## Staphylococcus aureus fur, Ferric uptake regulation protein [Q2FY19]

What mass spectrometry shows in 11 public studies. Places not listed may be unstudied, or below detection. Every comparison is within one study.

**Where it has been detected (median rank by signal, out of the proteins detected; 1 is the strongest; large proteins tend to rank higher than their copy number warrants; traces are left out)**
cultured cells: rank 830 of 1600 (11 studies, middle half 690 to 950)

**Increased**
Staphylococcus aureus JE2 (MRSA) cultures grown on agar | growth in milk vs growth on bovine serum | 1.7x (n=5)

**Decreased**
Staphylococcus aureus JE2 (MRSA) cultures grown on agar | growth on bovine serum vs growth on BHI | 1.7x (n=5)